# Akkermansia muciniphila Glutamate decarboxylase (Amuc_0372)

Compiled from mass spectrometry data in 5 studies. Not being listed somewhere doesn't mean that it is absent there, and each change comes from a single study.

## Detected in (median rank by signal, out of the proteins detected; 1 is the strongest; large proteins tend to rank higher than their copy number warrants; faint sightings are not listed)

cultured cells; #140 of 710 (3 studies, 27 to 210)
feces (Mus musculus with Bacteroides caecimuris with Akkermansia muciniphila); #640 of 3900 (1 study)

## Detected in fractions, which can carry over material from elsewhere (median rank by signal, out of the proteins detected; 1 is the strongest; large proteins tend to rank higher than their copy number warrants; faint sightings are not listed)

cultured cells, EV-free supernatant; #7 of 1000 (1 study)
cultured cells, extracellular vesicles; #130 of 1200 (1 study)

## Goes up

added Akkermansia muciniphila vs Bacteroides caecimuris alone, in control mice — feces of gnotobiotic mice colonized with Bacteroides caecimuris — quantified only in wild type, +Akkermansia (n=6)
added Akkermansia muciniphila vs Bacteroides caecimuris alone, in Hsp60-deleted mice — feces of gnotobiotic mice colonized with Bacteroides caecimuris — quantified only in Hsp60 deletion, +Akkermansia (n=6)

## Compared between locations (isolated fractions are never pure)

extracellular vesicles vs EV-free supernatant — secreted fractions of Akkermansia muciniphila culture medium — 9.8-fold lower (n=3)